Effect of Kras G12D induction on non-crosslinked proteins (OOPS organic phase) in mouse iKras pancreatic cancer cells

SILAC-labelled mouse pancreatic ductal adenocarcinoma cells with doxycycline-inducible Kras G12D were compared with or without doxycycline for 24 hours. After UV-C crosslinking and orthogonal organic phase separation (OOPS), the organic phase holds proteins that were not crosslinked to RNA, so it largely reports overall protein levels. Oncogenic Kras signals mainly through the ERK1/2 and PI3K pathways.

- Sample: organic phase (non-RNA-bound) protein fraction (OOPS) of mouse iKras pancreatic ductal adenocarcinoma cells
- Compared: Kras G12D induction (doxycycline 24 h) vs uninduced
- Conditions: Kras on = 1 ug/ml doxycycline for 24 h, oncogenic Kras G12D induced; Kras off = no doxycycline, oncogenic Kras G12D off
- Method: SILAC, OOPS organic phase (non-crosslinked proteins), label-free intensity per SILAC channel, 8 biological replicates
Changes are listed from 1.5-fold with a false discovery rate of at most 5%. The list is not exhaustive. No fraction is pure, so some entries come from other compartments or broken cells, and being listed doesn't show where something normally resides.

Of 2546 proteins compared, 54 were higher and 63 lower in “Kras on” than in “Kras off”.

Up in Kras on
Errfi1 (ERBB receptor feedback inhibitor 1): 5.4×, 2/2 agree, q=0.002; Uhrf1 (E3 ubiquitin-protein ligase UHRF1): 3.8×, 2/2 agree, q=0.003; Ube2c (Ubiquitin-conjugating enzyme E2 C): 3.6×, 7/7 agree, q=0.003; Lamb1 (Laminin subunit beta-1): 3.2×, 5/5 agree, q=0.002; Rrm2 (Ribonucleoside-diphosphate reductase subunit M2): 3×, 4/4 agree, q=0.002; Epha2 (Ephrin type-A receptor 2): 2.9×, 2/2 agree, q=0.02; Kpna2 (Importin subunit alpha-1): 2.7×, 7/7 agree, q=0.0002; Pmf1 (Polyamine-modulated factor 1): 2.5×, 3/3 agree, q=0.002; Arhgap18 (Rho GTPase-activating protein 18): 2.5×, 2/2 agree, q=0.007; Maff (Transcription factor MafF): 2.5×, 2/2 agree, q=0.008; Top2a (DNA topoisomerase 2-alpha): 2.4×, 3/3 agree, q=0.03; Fam110a (Protein FAM110A): 2.3×, 2/2 agree, q=0.03; Mki67 (Proliferation marker protein Ki-67): 2.3×, 7/7 agree, q=0.002; Kras (GTPase KRas): 2.1×, 6/6 agree, q=0.008.
Bcl10 (B-cell lymphoma/leukemia 10): 2.1×, 5/5 agree, q=0.002; Hmga2 (High mobility group AT-hook 2): 2.1×, 8/8 agree, q=3e-05; Zfp36l2 (mRNA decay activator protein ZFP36L2): 2×, 7/7 agree, q=0.003; Ptgs2 (Prostaglandin G/H synthase 2): 2×, 2/2 agree, q=0.02; Eps8 (Epidermal growth factor receptor kinase substrate 8): 1.9×, 2/2 agree, q=0.02; Chaf1b (Chromatin assembly factor 1 subunit B): 1.8×, 5/5 agree, q=0.01; Nap1l1 (Nucleosome assembly protein 1-like 1): 1.8×, 8/8 agree, q=0.0002; Hmgcs1 (Hydroxymethylglutaryl-CoA synthase, cytoplasmic): 1.8×, 2/2 agree, q=0.02; Casp3 (Caspase-3): 1.8×, 2/2 agree, q=0.02; Ehd2 (EH domain-containing protein 2): 1.8×, 3/3 agree, q=0.02; Nes (Nestin): 1.8×, 8/8 agree, q=0.001; Plekha2 (Pleckstrin homology domain-containing family A member 2): 1.7×, 2/2 agree, q=0.04; Nde1 (Nuclear distribution protein nudE homolog 1): 1.7×, 6/6 agree, q=0.0008; Ybx3 (Y-box-binding protein 3): 1.7×, 7/7 agree, q=0.002.
Sfr1 (Swi5-dependent recombination DNA repair protein 1 homolog): 1.7×, 8/8 agree, q=6e-05; Slc12a2 (Solute carrier family 12 member 2): 1.7×, 2/2 agree, q=0.04; Ipo7 (Importin-7): 1.7×, 2/2 agree, q=0.04; Mdn1 (Midasin): 1.6×, 2/2 agree, q=0.03; Tinagl1 (Tubulointerstitial nephritis antigen-like): 1.6×, 2/2 agree, q=0.03; Stom (Stomatin): 1.6×, 5/5 agree, q=0.02; Larp4 (La-related protein 4): 1.6×, 7/7 agree, q=0.0001; Mdc1 (Mediator of DNA damage checkpoint protein 1): 1.6×, 3/3 agree, q=0.02; Znrd2 (Protein ZNRD2): 1.6×, 7/7 agree, q=0.002; Llph (Protein LLP homolog): 1.6×, 4/4 agree, q=0.003; Ltv1 (Protein LTV1 homolog): 1.6×, 4/4 agree, q=0.004; Cep170 (Centrosomal protein of 170 kDa): 1.6×, 6/6 agree, q=0.007; Pola1 (DNA polymerase alpha catalytic subunit): 1.6×, 4/4 agree, q=0.03; Ckap5 (Cytoskeleton-associated protein 5): 1.6×, 5/5 agree, q=0.002.
Itga3 (Integrin alpha-3): 1.5×, 7/7 agree, q=0.0005; Pno1 (RNA-binding protein PNO1): 1.5×, 6/6 agree, q=0.001; Msh6 (DNA mismatch repair protein Msh6): 1.5×, 2/2 agree, q=0.04; Tcf3 (Transcription factor E2-alpha): 1.5×, 2/2 agree, q=0.05; Txndc9 (Thioredoxin domain-containing protein 9): 1.5×, 5/5 agree, q=0.007; Ddx27 (Probable ATP-dependent RNA helicase DDX27): 1.5×, 8/8 agree, q=0.002; Smc2 (Structural maintenance of chromosomes protein 2): 1.5×, 8/8 agree, q=0.002; Utp20 (Small subunit processome component 20 homolog): 1.5×, 4/4 agree, q=0.01; Ltbp3 (Latent-transforming growth factor beta-binding protein 3): 1.5×, 3/3 agree, q=0.04; Npm3 (Nucleoplasmin-3): 1.5×, 6/6 agree, q=0.003; Itga2 (Integrin alpha-2): 1.5×, 2/2 agree, q=0.04; Dut (Deoxyuridine 5'-triphosphate nucleotidohydrolase): 1.5×, 8/8 agree, q=0.0005.

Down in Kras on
Glul (Glutamine synthetase): 2.6×, 3/3 agree, q=0.006; Sult1c2 (Sulfotransferase 1C2): 2.4×, 2/2 agree, q=0.05; Filip1l (Filamin A-interacting protein 1-like): 2.3×, 5/5 agree, q=0.0003; Vcam1 (Vascular cell adhesion protein 1): 2.2×, 5/5 agree, q=0.0005; Kifc3 (Kinesin-like protein KIFC3): 2.2×, 2/2 agree, q=0.01; Pnpo (Pyridoxine-5'-phosphate oxidase): 2.2×, 2/2 agree, q=0.03; Acox1 (Peroxisomal acyl-coenzyme A oxidase 1): 2.2×, 8/8 agree, q=0.0001; Palmd (Palmdelphin): 2.2×, 6/6 agree, q=0.0002; Cdh6 (Cadherin-6): 2.1×, 4/4 agree, q=0.01; Cat (Catalase): 2.1×, 8/8 agree, q=4e-05.
Ttyh3 (Protein tweety homolog 3): 2.1×, 2/2 agree, q=0.02; Tgm2 (Protein-glutamine gamma-glutamyltransferase 2): 2×, 6/6 agree, q=0.002; Vnn1 (Pantetheinase): 2×, 2/2 agree, q=0.03; Optn (Optineurin): 2×, 3/3 agree, q=0.007; Ndrg1 (Protein NDRG1): 2×, 7/7 agree, q=9e-05; Pdlim4 (PDZ and LIM domain protein 4): 1.9×, 6/6 agree, q=0.0002; Dnpep (Aspartyl aminopeptidase): 1.9×, 4/4 agree, q=0.004; Oplah (5-oxoprolinase): 1.9×, 2/2 agree, q=0.05; Serpinb9b (R86): 1.8×, 2/2 agree, q=0.03; Rras2 (Ras-related protein R-Ras2): 1.8×, 2/2 agree, q=0.05.
Mt1 (Metallothionein-1): 1.8×, 6/6 agree, q=0.003; Cdc42ep2 (Cdc42 effector protein 2): 1.8×, 5/5 agree, q=0.002; Hspb6 (Heat shock protein beta-6): 1.7×, 2/2 agree, q=0.03; Gnpda1 (Glucosamine-6-phosphate deaminase 1): 1.7×, 2/2 agree, q=0.04; Maoa (Amine oxidase [flavin-containing] A): 1.7×, 2/2 agree, q=0.05; Mfge8 (Lactadherin): 1.7×, 2/2 agree, q=0.04; Ctsd (Cathepsin D): 1.7×, 8/8 agree, q=0.002; Jup (Junction plakoglobin): 1.7×, 7/7 agree, q=0.0004; Scrn1 (Secernin-1): 1.7×, 5/5 agree, q=0.002; Atp6v1h (V-type proton ATPase subunit H): 1.7×, 2/2 agree, q=0.04.
Ctsh (Pro-cathepsin H): 1.7×, 2/2 agree, q=0.04; Ctsa (Lysosomal protective protein): 1.7×, 5/5 agree, q=0.002; Grn (Progranulin): 1.7×, 8/8 agree, q=0.0006; Rdh10 (Retinol dehydrogenase 10): 1.6×, 2/2 agree, q=0.04; Myo6 (Unconventional myosin-VI): 1.6×, 7/7 agree, q=0.002; Lxn (Latexin): 1.6×, 6/6 agree, q=0.002; Gclm (Glutamate--cysteine ligase regulatory subunit): 1.6×, 8/8 agree, q=0.0006; Mt2 (Metallothionein-2): 1.6×, 4/4 agree, q=0.01; Acot1/Acot6/Acot2 (Acyl-coenzyme A thioesterase 1): 1.6×, 4/4 agree, q=0.006; Hip1r (Huntingtin-interacting protein 1-related protein): 1.6×, 5/5 agree, q=0.03.
Uap1l1 (UDP-N-acetylhexosamine pyrophosphorylase-like protein 1): 1.6×, 8/8 agree, q=0.0002; Lima1 (LIM domain and actin-binding protein 1): 1.6×, 8/8 agree, q=0.0005; Eps8l2 (Epidermal growth factor receptor kinase substrate 8-like protein 2): 1.6×, 8/8 agree, q=0.0002; Nucks1 (Nuclear ubiquitous casein and cyclin-dependent kinase substrate 1): 1.6×, 2/2 agree, q=0.04; Pawr (PRKC apoptosis WT1 regulator protein): 1.6×, 8/8 agree, q=0.001; Cobll1 (Cordon-bleu protein-like 1): 1.6×, 8/8 agree, q=0.002; Psap (Prosaposin): 1.6×, 3/3 agree, q=0.02; Pakap (PALM2-AKAP2 fusion protein): 1.6×, 5/5 agree, q=0.007; Klc4 (Kinesin light chain 4): 1.6×, 5/5 agree, q=0.003; Hsd17b11 (Estradiol 17-beta-dehydrogenase 11): 1.6×, 2/2 agree, q=0.05.
Cald1 (Caldesmon 1): 1.6×, 8/8 agree, q=0.0001; Zc3hc1 (Zinc finger C3HC-type protein 1): 1.5×, 6/6 agree, q=0.002; Hspa1a/Hspa1b (Heat shock 70 kDa protein 1A): 1.5×, 6/6 agree, q=0.04; Csrp2 (Cysteine and glycine-rich protein 2): 1.5×, 8/8 agree, q=0.0007; Mpp1 (55 kDa erythrocyte membrane protein): 1.5×, 6/6 agree, q=0.002; Dhrs4 (Dehydrogenase/reductase SDR family member 4): 1.5×, 2/2 agree, q=0.04; Zc2hc1a (Zinc finger C2HC domain-containing protein 1A): 1.5×, 5/5 agree, q=0.003; Acadm (Medium-chain specific acyl-CoA dehydrogenase, mitochondrial): 1.5×, 6/6 agree, q=0.003; Serpinb9 (Leukocyte elastase inhibitor): 1.5×, 2/2 agree, q=0.04; Lgals9 (Galectin-9): 1.5×, 5/5 agree, q=0.008.
Csrp1 (Cysteine and glycine-rich protein 1): 1.5×, 8/8 agree, q=0.0003; Mrpl57 (Large ribosomal subunit protein mL63): 1.5×, 2/2 agree, q=0.04; Epdr1 (Mammalian ependymin-related protein 1): 1.5×, 3/3 agree, q=0.04.

Kras itself is about 2-fold higher with doxycycline, confirming induction, and the ERBB receptor feedback inhibitor Errfi1 rises most. Proliferation and DNA-replication proteins (Mki67, Top2a, Ube2c, Rrm2, Uhrf1, Chaf1b, Pola1) increase. Glutamine synthetase, catalase, Acox1 and Sult1c2 decrease.